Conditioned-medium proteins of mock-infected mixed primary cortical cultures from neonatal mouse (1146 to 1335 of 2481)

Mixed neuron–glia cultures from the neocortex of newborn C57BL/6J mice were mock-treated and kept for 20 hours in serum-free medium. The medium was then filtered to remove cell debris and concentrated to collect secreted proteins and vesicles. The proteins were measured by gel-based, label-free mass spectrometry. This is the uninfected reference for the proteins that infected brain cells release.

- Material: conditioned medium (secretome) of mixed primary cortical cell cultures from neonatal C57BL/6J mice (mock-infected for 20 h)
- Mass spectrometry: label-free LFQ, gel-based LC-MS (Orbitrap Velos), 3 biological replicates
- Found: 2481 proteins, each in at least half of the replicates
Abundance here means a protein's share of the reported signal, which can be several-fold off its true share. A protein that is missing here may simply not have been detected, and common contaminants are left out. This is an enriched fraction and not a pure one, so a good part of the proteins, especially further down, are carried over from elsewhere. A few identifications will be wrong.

rank,gene_name,description,abundance (ppm),found_in
1146,Ap3d1,AP-3 complex subunit delta-1,60,3/3
1147,Fmod,Fibromodulin,60,2/3
1148,Rexo2,"Oligoribonuclease, mitochondrial",60,3/3
1149,Nudt2,Bis(5'-nucleosyl)-tetraphosphatase [asymmetrical],59,3/3
1150,Armc10,Armadillo repeat-containing protein 10,59,3/3
1151,Rpl34,Large ribosomal subunit protein eL34,59,3/3
1152,Pts,6-pyruvoyl tetrahydrobiopterin synthase,58,3/3
1153,Acp1,Low molecular weight phosphotyrosine protein phosphatase,58,3/3
1154,Sod3,Extracellular superoxide dismutase [Cu-Zn],58,2/3
1155,Rps24,Small ribosomal subunit protein eS24,58,3/3
1156,Rcn1,Reticulocalbin-1,58,2/3
1157,Ap2s1,AP-2 complex subunit sigma,58,2/3
1158,Rpl26,Large ribosomal subunit protein uL24,58,3/3
1159,S100a6,Protein S100-A6,58,3/3
1160,Psmc5,26S proteasome regulatory subunit 8,57,3/3
1161,Lars1,"Leucine--tRNA ligase, cytoplasmic",57,3/3
1162,Tmem132b,Transmembrane protein 132B,57,3/3
1163,Gnpda2,Glucosamine-6-phosphate deaminase 2,57,3/3
1164,Plod2,"Procollagen-lysine,2-oxoglutarate 5-dioxygenase 2",57,2/3
1165,Gpx1,Glutathione peroxidase 1,57,3/3
1166,Rap1gds1,Rap1 GTPase-GDP dissociation stimulator 1,57,3/3
1167,Pfdn5,Prefoldin subunit 5,57,3/3
1168,Mob4,MOB-like protein phocein,57,2/3
1169,Cask,Peripheral plasma membrane protein CASK,57,3/3
1170,Ech1,"Delta(3,5)-Delta(2,4)-dienoyl-CoA isomerase, mitochondrial",57,3/3
1171,Smarce1,SWI/SNF-related matrix-associated actin-dependent regulator of chromatin subfamily E member 1,56,3/3
1172,Gnb2,Guanine nucleotide-binding protein G(I)/G(S)/G(T) subunit beta-2,56,2/3
1173,Dnajb11,DnaJ homolog subfamily B member 11,56,3/3
1174,Atp6v0c,V-type proton ATPase 16 kDa proteolipid subunit c,56,2/3
1175,Eif2s2,Eukaryotic translation initiation factor 2 subunit 2,56,3/3
1176,Agfg1,Arf-GAP domain and FG repeat-containing protein 1,56,3/3
1177,Eif1,Eukaryotic translation initiation factor 1,55,3/3
1178,Supt5h,Transcription elongation factor SPT5,55,3/3
1179,Dlg2,Disks large homolog 2,55,2/3
1180,Bzw2,eIF5-mimic protein 1,55,3/3
1181,Btf3l4,Transcription factor BTF3 homolog 4,55,3/3
1182,Gatd1,Glutamine amidotransferase-like class 1 domain-containing protein 1,55,3/3
1183,Polr2b,DNA-directed RNA polymerase II subunit RPB2,55,3/3
1184,Nae1,NEDD8-activating enzyme E1 regulatory subunit,54,3/3
1185,Sort1,Sortilin,54,3/3
1186,Ndufa8,NADH dehydrogenase [ubiquinone] 1 alpha subcomplex subunit 8,54,3/3
1187,Plpbp,Pyridoxal phosphate homeostasis protein,54,3/3
1188,Cadm3,Cell adhesion molecule 3,54,3/3
1189,Pdcd6,Programmed cell death protein 6,54,3/3
1190,Thbs1,Thrombospondin-1,54,3/3
1191,Plxnb1,Plexin-B1,54,3/3
1192,Cox5a,"Cytochrome c oxidase subunit 5A, mitochondrial",53,3/3
1193,Anxa2,Annexin A2,53,3/3
1194,Tnpo1,Transportin-1,53,3/3
1195,Draxin,Draxin,53,2/3
1196,Sec22b,Vesicle-trafficking protein SEC22b,53,3/3
1197,Dsp,Desmoplakin,53,3/3
1198,Sart3,"Spliceosome associated factor 3, U4/U6 recycling protein",52,3/3
1199,Fermt2,Fermitin family homolog 2,52,3/3
1200,Rnmt,mRNA cap guanine-N(7) methyltransferase,52,3/3
1201,Srsf2,Serine/arginine-rich splicing factor 2,52,2/3
1202,Aga,N(4)-(beta-N-acetylglucosaminyl)-L-asparaginase,52,3/3
1203,Nedd4,E3 ubiquitin-protein ligase NEDD4,52,2/3
1204,Nova2,RNA-binding protein Nova-2,52,3/3
1205,Snrnp70,U1 small nuclear ribonucleoprotein 70 kDa,52,3/3
1206,Efnb2,Ephrin-B2,52,3/3
1207,Sbds,Ribosome maturation protein SBDS,52,3/3
1208,Irgq,Immunity-related GTPase family Q protein,51,3/3
1209,Srsf7,Serine/arginine-rich splicing factor 7,51,3/3
1210,Lztfl1,Leucine zipper transcription factor-like protein 1,51,3/3
1211,Ntm,Neurotrimin,51,3/3
1212,Sms,Spermine synthase,51,3/3
1213,Luc7l,Putative RNA-binding protein Luc7-like 1,51,3/3
1214,Ppp5c,Serine/threonine-protein phosphatase 5,51,3/3
1215,Napb,Beta-soluble NSF attachment protein,51,3/3
1216,Ap1s2,AP-1 complex subunit sigma-2,51,3/3
1217,Csf1,Macrophage colony-stimulating factor 1,50,2/3
1218,Gpc4,Glypican-4,50,3/3
1219,Polr2a,DNA-directed RNA polymerase II subunit RPB1,50,3/3
1220,Sec14l2,SEC14-like protein 2,50,2/3
1221,Aifm1,"Apoptosis-inducing factor 1, mitochondrial",50,3/3
1222,Acot2,"Acyl-coenzyme A thioesterase 2, mitochondrial",50,3/3
1223,Lrpap1,Alpha-2-macroglobulin receptor-associated protein,50,3/3
1224,Mtif2,"Translation initiation factor IF-2, mitochondrial",49,3/3
1225,Arsb,Arylsulfatase B,49,3/3
1226,Hgs,Hepatocyte growth factor-regulated tyrosine kinase substrate,49,3/3
1227,Golgb1,Golgin B1,49,3/3
1228,Ddx17,Probable ATP-dependent RNA helicase DDX17,49,3/3
1229,Echs1,"Enoyl-CoA hydratase, mitochondrial",49,2/3
1230,Col1a1,Collagen alpha-1(I) chain,49,3/3
1231,Dhrs1,Dehydrogenase/reductase SDR family member 1,49,3/3
1232,Mob1a/Mob1b,MOB kinase activator 1A,48,3/3
1233,Ptgr1,Prostaglandin reductase 1,48,2/3
1234,Ist1,IST1 homolog,48,3/3
1235,Dctn4,Dynactin subunit 4,48,2/3
1236,Nfib,Nuclear factor 1 B-type,48,3/3
1237,Lamp2,Lysosome-associated membrane glycoprotein 2,48,2/3
1238,Cx3cl1,Fractalkine,48,2/3
1239,C1qb,Complement C1q subcomponent subunit B,48,2/3
1240,Ndst1,Bifunctional heparan sulfate N-deacetylase/N-sulfotransferase 1,47,3/3
1241,Mdp1,Magnesium-dependent phosphatase 1,47,2/3
1242,Osbpl1a,Oxysterol-binding protein-related protein 1,47,3/3
1243,Pgrmc1,Membrane-associated progesterone receptor component 1,47,3/3
1244,Capns1,Calpain small subunit 1,47,3/3
1245,Gaa,Lysosomal alpha-glucosidase,47,2/3
1246,Rab3a,Ras-related protein Rab-3A,47,3/3
1247,Scp2,Sterol carrier protein 2,47,3/3
1248,Eln,Elastin,47,2/3
1249,Hspa1a/Hspa1b,Heat shock 70 kDa protein 1A,47,2/3
1250,Ufd1,Ubiquitin recognition factor in ER-associated degradation protein 1,46,3/3
1251,Cdh13,Cadherin-13,46,3/3
1252,Nisch,Nischarin,46,2/3
1253,Denr,Density-regulated protein,46,3/3
1254,Guk1,Guanylate kinase,46,2/3
1255,Gfus,GDP-L-fucose synthase,46,2/3
1256,Nfia,Nuclear factor 1 A-type,46,3/3
1257,Cnot1,CCR4-NOT transcription complex subunit 1,46,3/3
1258,Capn2,Calpain-2 catalytic subunit,46,2/3
1259,Usp9x,Ubiquitin carboxyl-terminal hydrolase 9X,46,3/3
1260,Cdk1,Cyclin-dependent kinase 1,46,3/3
1261,Elac2,Zinc phosphodiesterase ELAC protein 2,45,3/3
1262,Dusp3,Dual specificity protein phosphatase 3,45,2/3
1263,Nop56,Nucleolar protein 56,45,3/3
1264,Necap1,Adaptin ear-binding coat-associated protein 1,45,3/3
1265,Add3,Gamma-adducin,45,2/3
1266,Apip,Methylthioribulose-1-phosphate dehydratase,44,3/3
1267,Sema6d,Semaphorin-6D,44,3/3
1268,Pin1,Peptidyl-prolyl cis-trans isomerase NIMA-interacting 1,44,3/3
1269,Capg,Macrophage-capping protein,44,3/3
1270,Tjp1,Tight junction protein 1,44,3/3
1271,Rpl31,Large ribosomal subunit protein eL31,43,3/3
1272,Cd109,CD109 antigen,43,3/3
1273,Arhgef7,Rho guanine nucleotide exchange factor 7,43,3/3
1274,Rps27,Small ribosomal subunit protein eS27,43,3/3
1275,S100a11,Protein S100-A11,43,3/3
1276,Ddx5,Probable ATP-dependent RNA helicase DDX5,43,3/3
1277,Lsm2,U6 snRNA-associated Sm-like protein LSm2,43,2/3
1278,Fis1,Mitochondrial fission 1 protein,42,3/3
1279,Spag9,C-Jun-amino-terminal kinase-interacting protein 4,42,3/3
1280,Pip4k2b,Phosphatidylinositol 5-phosphate 4-kinase type-2 beta,42,2/3
1281,Actc1/Actg2/Acta2/…,"Actin, alpha cardiac muscle 1",42,3/3
1282,Smpdl3a,Cyclic GMP-AMP phosphodiesterase SMPDL3A,42,2/3
1283,Adam10,Disintegrin and metalloproteinase domain-containing protein 10,42,3/3
1284,Glycam1,Glycosylation-dependent cell adhesion molecule 1,42,2/3
1285,Lsm12,Protein LSM12,42,3/3
1286,Bicd2,Protein bicaudal D homolog 2,42,2/3
1287,Farsa,Phenylalanine--tRNA ligase alpha subunit,42,3/3
1288,Sumo1,Small ubiquitin-related modifier 1,42,3/3
1289,Tra2b,Transformer-2 protein homolog beta,42,3/3
1290,Arpc1b,Actin-related protein 2/3 complex subunit 1B,42,3/3
1291,Psmc1,26S proteasome regulatory subunit 4,42,2/3
1292,Rps5,Small ribosomal subunit protein uS7,42,3/3
1293,Pls3,Plastin-3,42,3/3
1294,Rala,Ras-related protein Ral-A,42,3/3
1295,Dnph1,5-hydroxymethyl-dUMP N-hydrolase,42,3/3
1296,Pcbp3,Poly(rC)-binding protein 3,41,3/3
1297,Tango2,Transport and Golgi organization 2 homolog,41,2/3
1298,Copg2,Coatomer subunit gamma-2,41,3/3
1299,Lrp8,Low-density lipoprotein receptor-related protein 8,41,3/3
1300,Eif3j1/Eif3j2,Eukaryotic translation initiation factor 3 subunit J-A,41,3/3
1301,Cad,Multifunctional protein CAD,41,2/3
1302,Glb1,Beta-galactosidase,40,3/3
1303,Chmp4b,Charged multivesicular body protein 4b,40,3/3
1304,Selenbp1/Selenbp2,Methanethiol oxidase,40,2/3
1305,Tpp1,Tripeptidyl-peptidase 1,40,3/3
1306,Slc3a2,Amino acid transporter heavy chain SLC3A2,40,3/3
1307,Appl2,DCC-interacting protein 13-beta,40,2/3
1308,Vps28,Vacuolar protein sorting-associated protein 28 homolog,40,3/3
1309,Acin1,Apoptotic chromatin condensation inducer in the nucleus,40,3/3
1310,Ampd3,AMP deaminase 3,40,2/3
1311,Eps15l1,Epidermal growth factor receptor substrate 15-like 1,40,3/3
1312,Glyr1,Cytokine-like nuclear factor N-PAC,40,3/3
1313,Ptprd,Receptor-type tyrosine-protein phosphatase delta,40,2/3
1314,Arpin,Arpin,40,3/3
1315,Arpc5l,Actin-related protein 2/3 complex subunit 5-like protein,40,3/3
1316,Rgma,Repulsive guidance molecule A,40,3/3
1317,Cdc73,Parafibromin,40,3/3
1318,Hspbp1,Hsp70-binding protein 1,39,2/3
1319,Eml4,Echinoderm microtubule-associated protein-like 4,39,3/3
1320,Supt6h,Transcription elongation factor SPT6,39,2/3
1321,Akr1b10,aldose reductase,39,3/3
1322,Ndufs6,"NADH dehydrogenase [ubiquinone] iron-sulfur protein 6, mitochondrial",39,3/3
1323,Ube3a,Ubiquitin-protein ligase E3A,39,2/3
1324,Acaa2,"3-ketoacyl-CoA thiolase, mitochondrial",39,3/3
1325,Gstm7,Glutathione S-transferase Mu 7,39,3/3
1326,Bclaf1,Bcl-2-associated transcription factor 1,39,3/3
1327,Top2a,DNA topoisomerase 2-alpha,39,3/3
1328,Ada,Adenosine deaminase,39,2/3
1329,Crocc,Rootletin,39,3/3
1330,Rps15,Small ribosomal subunit protein uS19,39,3/3
1331,Chordc1,Cysteine and histidine-rich domain-containing protein 1,38,3/3
1332,Nit1,Deaminated glutathione amidase,38,3/3
1333,Gprin1,G protein-regulated inducer of neurite outgrowth 1,38,3/3
1334,Chmp1a,Charged multivesicular body protein 1a,38,3/3
1335,Gmps,GMP synthase [glutamine-hydrolyzing],38,2/3